== LDBPK_060910 (Acyl-coenzyme a dehydrogenase, putative), Leishmania donovani [E9B8V1] ==

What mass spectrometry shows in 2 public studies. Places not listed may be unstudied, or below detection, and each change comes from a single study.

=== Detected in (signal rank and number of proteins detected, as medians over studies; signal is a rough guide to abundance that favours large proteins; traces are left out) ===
• cultured cells  #1200 of 5800 (2 studies, 1200 to 1300)

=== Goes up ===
• 24 h putrescine starvation vs putrescine-supplemented 0 h [Leishmania donovani ornithine decarboxylase deletion (del-odc) promastigotes]: 1.4-fold (n=3)
• 48 h putrescine starvation vs putrescine-supplemented 0 h [Leishmania donovani ornithine decarboxylase deletion (del-odc) promastigotes]: 1.6-fold (n=3)
• 48 h spermidine starvation vs spermidine-supplemented 0 h [Leishmania donovani spermidine synthase deletion (del-spdsyn) promastigotes]: 1.4-fold (n=3)